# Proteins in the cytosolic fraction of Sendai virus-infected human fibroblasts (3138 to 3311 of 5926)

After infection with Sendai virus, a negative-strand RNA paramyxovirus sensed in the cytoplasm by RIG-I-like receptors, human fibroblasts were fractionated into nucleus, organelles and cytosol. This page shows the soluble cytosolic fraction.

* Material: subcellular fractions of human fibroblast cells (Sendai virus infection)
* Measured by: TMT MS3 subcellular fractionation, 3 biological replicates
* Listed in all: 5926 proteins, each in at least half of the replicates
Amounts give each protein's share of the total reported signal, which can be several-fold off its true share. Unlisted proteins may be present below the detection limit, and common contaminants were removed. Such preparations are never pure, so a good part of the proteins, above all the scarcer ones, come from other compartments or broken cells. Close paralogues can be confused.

| Gene | Protein name | Organism | Amount (ppm) | Annotated in |
| --- | --- | --- | --- | --- |
| PDXP | Chronophin | Homo sapiens | 50 | cytoplasm and cytosol |
| RAVER1 | Ribonucleoprotein PTB-binding 1 | Homo sapiens | 50 | nucleus and cytoplasm |
| DENND4A | C-myc promoter-binding protein | Homo sapiens | 50 | nucleus |
| PMVK | Phosphomevalonate kinase | Homo sapiens | 50 | cytoplasm and cytosol |
| VPS37B | Vacuolar protein sorting-associated protein 37B | Homo sapiens | 50 | late endosome membrane |
| EIF4EBP2 | Eukaryotic translation initiation factor 4E-binding protein 2 | Homo sapiens | 50 | cytoplasm and nucleus |
| STK17B | Serine/threonine-protein kinase 17B | Homo sapiens | 50 | nucleus and cell membrane |
| PTBP3 | Polypyrimidine tract-binding protein 3 | Homo sapiens | 50 |  |
| STT3A | Dolichyl-diphosphooligosaccharide--protein glycosyltransferase subunit STT3A | Homo sapiens | 50 | endoplasmic reticulum |
| SORBS3 | Vinexin | Homo sapiens | 50 | cell junction and cytoplasm |
| CD63 | CD63 antigen | Homo sapiens | 50 | cell membrane and lysosome |
| UCK1 | Uridine-cytidine kinase 1 | Homo sapiens | 50 |  |
| PIP4K2B | Phosphatidylinositol 5-phosphate 4-kinase type-2 beta | Homo sapiens | 50 | endoplasmic reticulum and cell membrane |
| HDAC1 | Histone deacetylase 1 | Homo sapiens | 50 | nucleus |
| EEF1AKMT2 | EEF1A lysine methyltransferase 2 | Homo sapiens | 50 | cytoplasm and nucleus |
| GPALPP1 | GPALPP motifs-containing protein 1 | Homo sapiens | 50 |  |
| CDK16 | Cyclin-dependent kinase 16 | Homo sapiens | 50 | cytoplasm and cytoplasmic vesicle |
| KIDINS220 | Kinase D-interacting substrate of 220 kDa | Homo sapiens | 50 | membrane and late endosome |
| GRN | Progranulin | Homo sapiens | 50 | secreted and lysosome |
| SCPEP1 | Retinoid-inducible serine carboxypeptidase | Homo sapiens | 50 | secreted |
| GON7 | EKC/KEOPS complex subunit GON7 | Homo sapiens | 50 | nucleus |
| HERC6 | Probable E3 ubiquitin-protein ligase HERC6 | Homo sapiens | 50 | cytoplasm and cytosol |
| ZC3H11A | Zinc finger CCCH domain-containing protein 11A | Homo sapiens | 50 | nucleus |
| GABPA | GA-binding protein alpha chain | Homo sapiens | 50 | nucleus |
| DOCK11 | Dedicator of cytokinesis protein 11 | Homo sapiens | 50 |  |
| ZYG11B | Protein zyg-11 homolog B | Homo sapiens | 50 | cytoplasm |
| RPRD2 | Regulation of nuclear pre-mRNA domain-containing protein 2 | Homo sapiens | 50 |  |
| CEP85 | Centrosomal protein of 85 kDa | Homo sapiens | 50 | cytoplasm and cytoskeleton |
| CHD2 | Chromodomain-helicase-DNA-binding protein 2 | Homo sapiens | 50 | nucleus |
| FOCAD | Focadhesin | Homo sapiens | 49 | cell junction and focal adhesion |
| TFE3 | Transcription factor E3 | Homo sapiens | 49 | cytoplasm and cytosol |
| BRK1 | Protein BRICK1 | Homo sapiens | 49 | cytoplasm and cytoskeleton |
| RBMS2 | RNA-binding motif, single-stranded-interacting protein 2 | Homo sapiens | 49 | nucleus |
| DDX41 | Probable ATP-dependent RNA helicase DDX41 | Homo sapiens | 49 | nucleus and cytoplasm |
| TERT | Telomerase reverse transcriptase | Homo sapiens | 49 | nucleus and nucleolus |
| GOLGA1 | Golgin subfamily A member 1 | Homo sapiens | 49 | Golgi and cytoplasmic vesicle |
| NPHP3 | Nephrocystin-3 | Homo sapiens | 49 | cell projection and cilium |
| RWDD4 | RWD domain-containing protein 4 | Homo sapiens | 49 |  |
| CROT | Peroxisomal carnitine O-octanoyltransferase | Homo sapiens | 49 | peroxisome |
| CDC73 | Parafibromin | Homo sapiens | 49 | nucleus |
| MTMR1 | Phosphatidylinositol-3-phosphate phosphatase MTMR1 | Homo sapiens | 49 | cell membrane and cytoplasm |
| DNAJC10 | DnaJ homolog subfamily C member 10 | Homo sapiens | 49 | endoplasmic reticulum |
| SERPINB9 | Serpin B9 | Homo sapiens | 49 | cytoplasm |
| ZFAND3 | AN1-type zinc finger protein 3 | Homo sapiens | 49 |  |
| SLC25A12 | Electrogenic aspartate/glutamate antiporter SLC25A12, mitochondrial | Homo sapiens | 49 | mitochondrion |
| IVD | Isovaleryl-CoA dehydrogenase, mitochondrial | Homo sapiens | 49 | mitochondrion |
| OS9 | Protein OS-9 | Homo sapiens | 49 | endoplasmic reticulum |
| SHOC2 | Leucine-rich repeat protein SHOC-2 | Homo sapiens | 49 | cytoplasm and nucleus |
| TRMT2A | tRNA (uracil-5-)-methyltransferase homolog A | Homo sapiens | 49 | cytoplasm and cytosol |
| CD248 | Endosialin | Homo sapiens | 49 | membrane |
| CDC25B | M-phase inducer phosphatase 2 | Homo sapiens | 49 | cytoplasm and cytoskeleton |
| DNPH1 | 5-hydroxymethyl-dUMP N-hydrolase | Homo sapiens | 49 | cytoplasm and nucleus |
| CRBN | Protein cereblon | Homo sapiens | 49 | cytoplasm and nucleus |
| LATS1 | Serine/threonine-protein kinase LATS1 | Homo sapiens | 49 | cytoplasm and cytoskeleton |
| STX5 | Syntaxin-5 | Homo sapiens | 49 | endoplasmic reticulum and Golgi |
| GNB1 | Guanine nucleotide-binding protein G(I)/G(S)/G(T) subunit beta-1 | Homo sapiens | 49 |  |
| IK | Protein Red | Homo sapiens | 49 | nucleus and nucleoplasm |
| COMMD1 | COMM domain-containing protein 1 | Homo sapiens | 49 | nucleus and cytoplasm |
| UBXN6 | UBX domain-containing protein 6 | Homo sapiens | 49 | cytoplasm and cytosol |
| PUM3 | Pumilio homolog 3 | Homo sapiens | 49 | nucleus and nucleolus |
| NELFB | Negative elongation factor B | Homo sapiens | 49 | nucleus |
| SETX | Probable helicase senataxin | Homo sapiens | 49 | nucleus and nucleoplasm |
| MINK1 | Misshapen-like kinase 1 | Homo sapiens | 48 | cytoplasm and postsynaptic density |
| POLE3 | DNA polymerase epsilon subunit 3 | Homo sapiens | 48 | nucleus |
| WEE1 | Wee1-like protein kinase | Homo sapiens | 48 | nucleus |
| HMGN5 | High mobility group nucleosome-binding domain-containing protein 5 | Homo sapiens | 48 | nucleus |
| ARL1 | ADP-ribosylation factor-like protein 1 | Homo sapiens | 48 | Golgi and membrane |
| TXNL4A | Thioredoxin-like protein 4A | Homo sapiens | 48 | nucleus |
| PPP1R11 | E3 ubiquitin-protein ligase PPP1R11 | Homo sapiens | 48 |  |
| SPECC1 | Cytospin-B | Homo sapiens | 48 | nucleus and membrane |
| MAP3K2 | Mitogen-activated protein kinase kinase kinase 2 | Homo sapiens | 48 | cytoplasm and nucleus |
| CLCN7 | H(+)/Cl(-) exchange transporter 7 | Homo sapiens | 48 | lysosome |
| DAG1 | Dystroglycan 1 | Homo sapiens | 48 | secreted and extracellular space |
| ITGB3 | Integrin beta-3 | Homo sapiens | 48 | cell membrane and cell projection |
| S100A3 | Protein S100-A3 | Homo sapiens | 48 | cytoplasm |
| ACADSB | Short/branched chain specific acyl-CoA dehydrogenase, mitochondrial | Homo sapiens | 48 | mitochondrion |
| M | Matrix protein | Sendai virus | 48 | virion and host cytoplasm |
| SERPINB7 | Serpin B7 | Homo sapiens | 48 | cytoplasm |
| COMMD7 | COMM domain-containing protein 7 | Homo sapiens | 48 | cytoplasmic vesicle |
| MAPKAPK3 | MAP kinase-activated protein kinase 3 | Homo sapiens | 48 | nucleus and cytoplasm |
| RFC3 | Replication factor C subunit 3 | Homo sapiens | 48 | nucleus |
| SLC25A11 | Mitochondrial 2-oxoglutarate/malate carrier protein | Homo sapiens | 48 | mitochondrion |
| BCKDHB | 2-oxoisovalerate dehydrogenase subunit beta, mitochondrial | Homo sapiens | 48 | mitochondrion |
| RBBP4 | Histone-binding protein RBBP4 | Homo sapiens | 48 | nucleus and chromosome |
| SLFN11 | Schlafen family member 11 | Homo sapiens | 48 | nucleus and chromosome |
| ANAPC5 | Anaphase-promoting complex subunit 5 | Homo sapiens | 48 | nucleus and cytoplasm |
| CTH | Cystathionine gamma-lyase | Homo sapiens | 48 | cytoplasm |
| GPATCH8 | G patch domain-containing protein 8 | Homo sapiens | 48 |  |
| HAUS3 | HAUS augmin-like complex subunit 3 | Homo sapiens | 48 | cytoplasm and cytoskeleton |
| NCAPD3 | Condensin-2 complex subunit D3 | Homo sapiens | 48 | nucleus |
| TCF12 | Transcription factor 12 | Homo sapiens | 48 | nucleus |
| JMJD1C | Probable JmjC domain-containing histone demethylation protein 2C | Homo sapiens | 48 | nucleus |
| GAMT | Guanidinoacetate N-methyltransferase | Homo sapiens | 48 |  |
| MMUT | Methylmalonyl-CoA mutase, mitochondrial | Homo sapiens | 48 | mitochondrion and cytoplasm |
| LRRC42 | Leucine-rich repeat-containing protein 42 | Homo sapiens | 48 |  |
| COL18A1 | Collagen alpha-1(XVIII) chain | Homo sapiens | 48 | secreted and extracellular space |
| ZMYND8 | MYND-type zinc finger-containing chromatin reader ZMYND8 | Homo sapiens | 48 | nucleus and chromosome |
| TMED8 | Protein TMED8 | Homo sapiens | 48 |  |
| ARHGAP10 | Rho GTPase-activating protein 10 | Homo sapiens | 48 | cytoplasm and perinuclear region |
| OXCT1 | Succinyl-CoA:3-ketoacid coenzyme A transferase 1, mitochondrial | Homo sapiens | 48 | mitochondrion |
| MYO15A | Unconventional myosin-XV | Homo sapiens | 48 | cell projection and stereocilium |
| BRAP | BRCA1-associated protein | Homo sapiens | 48 | cytoplasm |
| ATG101 | Autophagy-related protein 101 | Homo sapiens | 48 | cytoplasm and preautophagosomal structure |
| TRIR | Telomerase RNA component interacting RNase | Homo sapiens | 48 |  |
| DDX59 | Probable ATP-dependent RNA helicase DDX59 | Homo sapiens | 48 | cytoplasm and nucleus |
| POSTN | Periostin | Homo sapiens | 48 | Golgi and secreted |
| CELF1 | CUGBP Elav-like family member 1 | Homo sapiens | 47 | nucleus and cytoplasm |
| FGD1 | FYVE, RhoGEF and PH domain-containing protein 1 | Homo sapiens | 47 | cytoplasm and cell projection |
| DYNLT1 | Dynein light chain Tctex-type 1 | Homo sapiens | 47 | Golgi and cytoplasm |
| PIN4 | Peptidyl-prolyl cis-trans isomerase NIMA-interacting 4 | Homo sapiens | 47 | nucleus and nucleolus |
| NRBP2 | Nuclear receptor-binding protein 2 | Homo sapiens | 47 | cytoplasm |
| CD99 | CD99 antigen | Homo sapiens | 47 | membrane |
| ASAH1 | Acid ceramidase | Homo sapiens | 47 | lysosome and secreted |
| TAB2 | TGF-beta-activated kinase 1 and MAP3K7-binding protein 2 | Homo sapiens | 47 | membrane and endosome membrane |
| INTS1 | Integrator complex subunit 1 | Homo sapiens | 47 | nucleus |
| UBE2B | Ubiquitin-conjugating enzyme E2 B | Homo sapiens | 47 | cell membrane and nucleus |
| MSH3 | DNA mismatch repair protein Msh3 | Homo sapiens | 47 |  |
| TFPI | Tissue factor pathway inhibitor | Homo sapiens | 47 | secreted and microsome membrane |
| SACM1L | Phosphatidylinositol-3-phosphatase SAC1 | Homo sapiens | 47 | endoplasmic reticulum and Golgi |
| SNTB2 | Beta-2-syntrophin | Homo sapiens | 47 | membrane and cytoplasmic vesicle |
| RBMS3 | RNA-binding motif, single-stranded-interacting protein 3 | Homo sapiens | 47 | cytoplasm |
| UPP1 | Uridine phosphorylase 1 | Homo sapiens | 47 |  |
| NR2C2AP | Nuclear receptor 2C2-associated protein | Homo sapiens | 47 | nucleus |
| BID | BH3-interacting domain death agonist | Homo sapiens | 47 | cytoplasm and mitochondrion |
| KLHL22 | Kelch-like protein 22 | Homo sapiens | 47 | cytoplasm and cytosol |
| MYOM1 | Myomesin-1 | Homo sapiens | 47 | cytoplasm and myofibril |
| MED29 | Mediator of RNA polymerase II transcription subunit 29 | Homo sapiens | 47 | nucleus |
| CNOT9 | CCR4-NOT transcription complex subunit 9 | Homo sapiens | 47 | nucleus and cytoplasm |
| NTPCR | Cancer-related nucleoside-triphosphatase | Homo sapiens | 47 |  |
| TIMP3 | Metalloproteinase inhibitor 3 | Homo sapiens | 47 | secreted and extracellular space |
| PCOLCE | Procollagen C-endopeptidase enhancer 1 | Homo sapiens | 47 | secreted |
| TMEM109 | Voltage-gated monoatomic cation channel TMEM109 | Homo sapiens | 47 | nucleus and endoplasmic reticulum |
| MTSS2 | Protein MTSS 2 | Homo sapiens | 47 | cytoplasm and cell projection |
| DOCK9 | Dedicator of cytokinesis protein 9 | Homo sapiens | 47 | endomembrane system |
| NCOA4 | Nuclear receptor coactivator 4 | Homo sapiens | 47 | cytoplasmic vesicle and autophagosome |
| NDEL1 | Nuclear distribution protein nudE-like 1 | Homo sapiens | 46 | cytoplasm and cytoskeleton |
| KLHDC4 | Kelch domain-containing protein 4 | Homo sapiens | 46 |  |
| BOD1 | Biorientation of chromosomes in cell division protein 1 | Homo sapiens | 46 | cytoplasm and cytoskeleton |
| LZTS2 | Leucine zipper putative tumor suppressor 2 | Homo sapiens | 46 | cytoplasm and cytoskeleton |
| DARS2 | Aspartate--tRNA ligase, mitochondrial | Homo sapiens | 46 | mitochondrion |
| TRIM2 | Tripartite motif-containing protein 2 | Homo sapiens | 46 | cytoplasm |
| TRAPPC5 | Trafficking protein particle complex subunit 5 | Homo sapiens | 46 | Golgi and endoplasmic reticulum |
| TNK2 | Activated CDC42 kinase 1 | Homo sapiens | 46 | cell membrane and nucleus |
| PTRHD1 | Putative peptidyl-tRNA hydrolase PTRHD1 | Homo sapiens | 46 |  |
| FMNL2 | Formin-like protein 2 | Homo sapiens | 46 | cytoplasm |
| DAZAP1 | DAZ-associated protein 1 | Homo sapiens | 46 | cytoplasm and nucleus |
| CTSL | Procathepsin L | Homo sapiens | 46 | lysosome and apical cell membrane |
| KLHL11 | Kelch-like protein 11 | Homo sapiens | 46 |  |
| SPC24 | Kinetochore protein Spc24 | Homo sapiens | 46 | nucleus and chromosome |
| WWC3 | Protein WWC3 | Homo sapiens | 46 | cytoplasm and cytosol |
| IFT22 | Intraflagellar transport protein 22 homolog | Homo sapiens | 46 | cell projection and cilium |
| GAS6 | Growth arrest-specific protein 6 | Homo sapiens | 46 | secreted |
| MRPL15 | Large ribosomal subunit protein uL15m | Homo sapiens | 46 | mitochondrion |
| USP48 | Ubiquitin carboxyl-terminal hydrolase 48 | Homo sapiens | 46 | cytoplasm and nucleus |
| RRM2B | Ribonucleoside-diphosphate reductase subunit M2 B | Homo sapiens | 46 | cytoplasm and nucleus |
| SYNPO | Synaptopodin | Homo sapiens | 46 | cytoplasm and cytoskeleton |
| GCFC2 | Intron Large complex component GCFC2 | Homo sapiens | 46 | nucleus and nucleoplasm |
| GGH | Gamma-glutamyl hydrolase | Homo sapiens | 46 | secreted and extracellular space |
| PITPNM1 | Membrane-associated phosphatidylinositol transfer protein 1 | Homo sapiens | 46 | cytoplasm and Golgi |
| CDCA2 | Cell division cycle-associated protein 2 | Homo sapiens | 46 | nucleus |
| SCAF8 | SR-related and CTD-associated factor 8 | Homo sapiens | 46 | nucleus |
| MAVS | Mitochondrial antiviral-signaling protein | Homo sapiens | 46 | mitochondrion and peroxisome |
| ZEB1 | Zinc finger E-box-binding homeobox 1 | Homo sapiens | 46 | nucleus |
| RAB10 | Ras-related protein Rab-10 | Homo sapiens | 46 | cytoplasmic vesicle membrane and Golgi |
| PPP1R37 | Protein phosphatase 1 regulatory subunit 37 | Homo sapiens | 46 |  |
| DVL3 | Segment polarity protein dishevelled homolog DVL-3 | Homo sapiens | 46 | cytoplasm |
| SMAP1 | Stromal membrane-associated protein 1 | Homo sapiens | 46 | cell membrane |
| BRCA1 | Breast cancer type 1 susceptibility protein | Homo sapiens | 46 | nucleus and chromosome |
| TMOD1 | Tropomodulin-1 | Homo sapiens | 46 | cytoplasm and cytoskeleton |
| NEK6 | Serine/threonine-protein kinase Nek6 | Homo sapiens | 46 | cytoplasm and nucleus |
| AXL | Tyrosine-protein kinase receptor UFO | Homo sapiens | 46 | cell membrane |
| TOP3B | DNA topoisomerase 3-beta-1 | Homo sapiens | 46 |  |
| ANKIB1 | Ankyrin repeat and IBR domain-containing protein 1 | Homo sapiens | 46 |  |
| MIF4GD | MIF4G domain-containing protein | Homo sapiens | 45 | cytoplasm and nucleus |